Rv3198A Putative glutaredoxin Rv3198A in Mycobacterium tuberculosis

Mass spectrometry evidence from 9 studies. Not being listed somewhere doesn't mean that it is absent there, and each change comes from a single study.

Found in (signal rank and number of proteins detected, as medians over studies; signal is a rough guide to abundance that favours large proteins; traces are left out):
cultured cells	rank 1100 of 2100 (7 studies, 780 to 1600)

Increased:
corramycin (0.125x MIC, 5 d) vs DMSO — Mycobacterium tuberculosis H37Ra cells grown in 7H9 medium with OADC — 1.5x (n=4)
acid stress pH 4.5 vs pH 6.5 — culture filtrate of Mycobacterium tuberculosis clinical isolate S169 cultures — 4.2x (n=3)

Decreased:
DETA/NO (20 h) vs untreated — Mycobacterium tuberculosis H37Rv cultured in Middlebrook 7H9 broth — 8.2x (n=3)